== Mus musculus Cilium assembly protein DZIP1 (Dzip1) [Q8BMD2] ==

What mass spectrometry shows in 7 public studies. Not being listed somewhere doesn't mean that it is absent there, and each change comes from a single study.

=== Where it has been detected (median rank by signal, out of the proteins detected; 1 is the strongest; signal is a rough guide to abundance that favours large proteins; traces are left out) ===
tendon	#860 of 2300 (1 study)
testis	#3800 of 7200 (2 studies, 2900 to 4800)
striatum	#5400 of 7800 (1 study)
embryonic fibroblasts	#6200 of 8800 (1 study)

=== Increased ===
oocytes isolated from mouse ovaries | postnatal day 10 vs day 5 | 1.5× (n=6)
oocytes isolated from mouse ovaries | postnatal day 15 vs day 10 | 1.9× (n=6)

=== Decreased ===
Lin-negative leukemia stem cells sorted from spleens of leukemic mice | Slc6a6 (TauT) knockout vs wild type | 3.3× (n=5)